Title: Uncharacterized protein (CHLRE_01g002500v5), Chlamydomonas reinhardtii

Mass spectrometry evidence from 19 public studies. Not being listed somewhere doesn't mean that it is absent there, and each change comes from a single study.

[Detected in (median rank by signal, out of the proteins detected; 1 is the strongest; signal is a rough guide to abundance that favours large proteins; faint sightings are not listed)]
cultured cells: rank 160 of 2300 (15 studies, middle half 82 to 210)

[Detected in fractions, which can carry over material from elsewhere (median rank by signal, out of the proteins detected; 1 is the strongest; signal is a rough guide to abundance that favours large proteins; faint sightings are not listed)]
cultured cells, membranes: rank 45 of 1800 (1 study)
cultured cells, thylakoids: rank 60 of 2200 (1 study)
cultured cells, extracellular vesicles: rank 51 of 1400 (1 study)
cultured cells, thylakoid membranes: rank 89 of 1300 (1 study)
thylakoids, BN-PAGE gel region: rank 160 of 820 (1 study)